# slc38a3a (Solute carrier family 38 member 3a) in Danio rerio

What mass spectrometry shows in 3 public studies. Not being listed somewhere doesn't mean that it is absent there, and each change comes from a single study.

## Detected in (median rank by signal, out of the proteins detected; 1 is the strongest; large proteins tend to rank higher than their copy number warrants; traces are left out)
- eye [no. 1300 of 2700 (1 study)]
- larva [no. 2400 of 6000 (1 study)]
- embryo [no. 4700 of 7700 (1 study)]